**PLAA (PLAA protein) in Bos taurus**

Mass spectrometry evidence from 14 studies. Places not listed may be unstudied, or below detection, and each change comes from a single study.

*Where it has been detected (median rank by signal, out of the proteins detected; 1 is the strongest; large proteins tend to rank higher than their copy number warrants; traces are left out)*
8-12 cell embryo: rank 200 of 1600 (1 study)
oocytes: rank 150 of 700 (2 studies, 47 to 260)
embryo: rank 260 of 1700 (1 study)
arcuate nucleus: rank 600 of 4300 (1 study)
4-6 cell embryo: rank 380 of 1600 (1 study)
MDBK cells (Bos taurus with Caprine alphaherpesvirus 1): rank 650 of 3100 (1 study)
blastocyst: rank 550 of 2200 (2 studies, 520 to 590)
MDBK cells: rank 670 of 3100 (1 study)
kidney: rank 1200 of 5200 (1 study)
submandibular gland: rank 1000 of 3100 (1 study)
testis: rank 1400 of 4400 (1 study)
rumen epithelium: rank 1200 of 3000 (1 study)
anterior pituitary: rank 1400 of 3800 (1 study)
granulosa cells: rank 1600 of 4100 (1 study)
myoblasts: rank 2300 of 4800 (1 study)